Mus musculus Muc5b, Mucin 5, subtype B, tracheobronchial

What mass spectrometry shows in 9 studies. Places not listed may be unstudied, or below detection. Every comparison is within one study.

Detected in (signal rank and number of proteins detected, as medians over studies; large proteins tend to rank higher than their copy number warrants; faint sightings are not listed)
* alveolar type 2 cells  rank 80 of 3700 (1 study)
* sperm  rank 450 of 4200 (3 studies, 290 to 580)
* stomach  rank 3000 of 8000 (2 studies, 1800 to 4200)
* lung  rank 3200 of 8400 (3 studies, 3100 to 4100)
* intestine  rank 4800 of 7800 (2 studies, 4600 to 5100)
* gonadal white adipocytes  rank 5300 of 7600 (1 study)

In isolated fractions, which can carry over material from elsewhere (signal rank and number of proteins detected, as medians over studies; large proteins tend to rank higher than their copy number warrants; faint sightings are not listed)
* bronchoalveolar lavage fluid, extracellular vesicles  rank 23 of 220 (1 study)